**At5g01460 (LIMR family protein At5g01460) in Arabidopsis thaliana**

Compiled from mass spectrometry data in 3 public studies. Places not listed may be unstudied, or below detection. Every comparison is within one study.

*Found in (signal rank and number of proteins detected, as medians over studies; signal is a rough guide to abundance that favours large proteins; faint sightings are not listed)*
* whole plant — no. 2500 of 4600 (1 study)

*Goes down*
* Arabidopsis thaliana cell suspension cultures | light-grown vs dark-grown | quantified only in dark (n=4)

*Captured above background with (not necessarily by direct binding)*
* streptavidin pull-downs from roots of Arabidopsis thaliana seedlings fed biotin | CASP1-TurboID vs cytosolic TurboID | quantified only in CASP1-TurboID (n=3)